== Os09g0542200, Os09g0542200 protein, Oryza sativa [Q651C1] ==

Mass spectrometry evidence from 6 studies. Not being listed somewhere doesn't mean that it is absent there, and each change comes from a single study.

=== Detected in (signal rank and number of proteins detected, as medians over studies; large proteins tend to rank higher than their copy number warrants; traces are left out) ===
- seed — #1400 of 6000 (1 study)
- seedling — #1500 of 4200 (1 study)
- shoot (Oryza sativa with Rhizoctonia solani) — #1600 of 4300 (1 study)
- shoot — #1900 of 4300 (1 study)
- leaf — #2800 of 7700 (4 studies, 1300 to 3700)

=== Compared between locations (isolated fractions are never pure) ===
- Oryza sativa | seed vs leaf | 2x higher (n=3)